== Plasmodium falciparum PF3D7_1135000.1, PQ-loop repeat-containing protein ==

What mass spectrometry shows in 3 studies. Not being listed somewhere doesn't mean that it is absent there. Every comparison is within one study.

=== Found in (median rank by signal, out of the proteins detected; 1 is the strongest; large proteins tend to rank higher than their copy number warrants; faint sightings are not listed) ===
• gametocytes — #1100 of 4300 (1 study)
• cultured cells — #2100 of 3800 (2 studies, 2000 to 2200)
• asexual blood stage (Plasmodium falciparum with Homo sapiens) — #3400 of 5900 (1 study)

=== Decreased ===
• GD1 knockout vs wild type, day 5 — Plasmodium falciparum gametocytes in cultured human red blood cells — 1.5× (n=5)